# Polar metabolites in human K562 cells grown in high-folate RPMI

K562 is a human chronic myeloid leukaemia cell line with erythroid features, often used to study red-cell precursor biology. These cells were grown for six days in RPMI containing 2,000 nM folic acid, a folate-replete condition. Water-soluble metabolites were then extracted in cold methanol and measured by HILIC LC-MS against a library of standards.

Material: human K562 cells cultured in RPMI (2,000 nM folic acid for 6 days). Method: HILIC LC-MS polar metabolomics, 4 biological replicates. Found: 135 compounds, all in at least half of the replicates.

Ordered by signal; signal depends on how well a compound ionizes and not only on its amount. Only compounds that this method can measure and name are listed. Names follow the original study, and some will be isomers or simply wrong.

Phosphocholine; Glycerophosphocholine; Proline; Glutamine; Glutathione; Arginine; Glyceric acid; Glutamic acid; Leucine; Isoleucine; Histidine; Citric acid; Betaine; Tyrosine.
Methionine sulfoxide; Aspartic acid; ATP; Malic acid; NAD+; myo-Inositol; Lactic acid; Methionine; Creatine; Biotin; Valine; Glutathione disulfide; GABA; Choline.
Threonine; S-Adenosylmethionine; Asparagine; Pyridoxine; Phenylalanine; Tryptophan; UTP; UDP-N-acetylglucosamine; 2-Hydroxyglutaric acid; Lysine; UDP-hexose; Carnitine; 3-Phosphoglyceric acid; Hydroxyproline.
Palmitic acid; Serine; Fructose 1,6-bisphosphate; beta-Alanine; CAR 5:0; Cystathionine; Fumaric acid; 5'-Methylthioadenosine; N-Acetylaspartic acid; Cystine; Argininosuccinic acid; CTP; ADP; Ornithine.
CAR 2:0; GTP; Dihydroxyacetone phosphate; S-Adenosylhomocysteine; N-Acetylserine; Glycine; AICAR; Phosphoenolpyruvic acid; Fructose 6-phosphate or Glucose 1-phosphate; cis-Aconitic acid; Glucose 6-phosphate; Phosphoserine; Itaconic acid; Taurine.
Glycineamide ribonucleotide; Pyridoxal; Alanine; 3-Methyl-2-oxopentanoic acid; CAR 3:0; Glycerol 3-phosphate; Dimethylglycine; Acetyl-CoA; Pyruvic acid; ADMA; NADH; N-Acetylalanine; Phosphocreatine; UDP.
Urocanic acid; 2,3-Bisphosphoglyceric acid; NADP+; Glucose; Succinic acid; Coenzyme A; N-Acetylglutamine; Cytidine; Sedoheptulose 7-phosphate; AMP; CAR 4:0; N-Acetylglutamic acid; N-Formylmethionine; Nicotinamide.
Nicotinic acid; Phosphoethanolamine; NADPH; Ureidosuccinic acid; IMP; dATP; Ribose 5-phosphate or Ribulose 5-phosphate or 3-Methyllysine; Ribose 1-phosphate; Orotic acid; Acetoacetic acid; Hypoxanthine; Kynurenine; Succinyl-CoA; GDP.
Guanine; Citrulline; cAMP; Pipecolic acid; 2-Hydroxybutyric acid; Inosine; CDP; Guanosine; N-Acetyllysine; Creatinine: seen in 3 of 4; UMP; Sarcosine; PRPP; dCTP.
Erythrose 4-phosphate; 3-Ureidopropionic acid; FAD; Folic acid; dTMP; GMP; dUMP; CMP; Hypotaurine: seen in 3 of 4.

Choline head-group metabolites, phosphocholine and glycerophosphocholine, give the strongest signals, followed by free amino acids such as proline, glutamine and arginine and by glutathione. Signal intensity in LC-MS also depends on how well each compound ionizes, so ranks are not a direct measure of concentration. Several high-ranking compounds, including pyridoxine, biotin, choline and many amino acids, are also components of the culture medium.